# MYH9 Myosin-9, Gallus gallus [P14105]

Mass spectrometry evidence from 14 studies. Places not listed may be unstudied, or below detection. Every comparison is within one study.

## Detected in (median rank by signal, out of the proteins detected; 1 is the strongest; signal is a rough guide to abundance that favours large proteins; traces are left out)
embryonic fibroblasts: #1 of 2300 (1 study)
bursa of Fabricius (Gallus gallus with Reticuloendotheliosis virus): #4 of 5600 (1 study)
DF-1 cells: #8 of 2800 (1 study)
DF-1 cells (Gallus gallus with Infectious bursal disease virus): #10 of 2900 (1 study)
DT40 cells: #44 of 5100 (2 studies, 22 to 67)
midbrain: #160 of 5800 (1 study)
chondrogenic micromass culture: #240 of 5900 (1 study)
brain: #290 of 6300 (1 study)
liver: #260 of 3300 (2 studies, 210 to 310)
skeletal muscle: #280 of 1000 (1 study)
breast muscle: #280 of 840 (2 studies, 240 to 320)
blood plasma: #450 of 660 (1 study)

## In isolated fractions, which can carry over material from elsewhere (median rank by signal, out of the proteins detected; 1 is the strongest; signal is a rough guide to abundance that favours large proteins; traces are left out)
pectoralis major muscle, sarcoplasmic reticulum: #150 of 1700 (1 study)
DT40 cells, chromatin: #630 of 4200 (1 study)

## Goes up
day 15 vs day 1 of chondrogenic culture [chondrogenic micromass cultures from chicken embryonic limb bud chondroprogenitor cells]: 3.1x (n=3)
day 6 vs day 1 of chondrogenic culture [chondrogenic micromass cultures from chicken embryonic limb bud chondroprogenitor cells]: 1.7x (n=3)

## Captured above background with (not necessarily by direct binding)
anti-GFP pull-down of PCM1-GFP vs IgG control pull-down, in CEP152 knockout cells [pull-downs of centriolar satellites from sucrose gradient fractions of chicken CEP152 knockout DT40 cells expressing PCM1-GFP]: quantified only in anti-GFP PCM1 (n=3)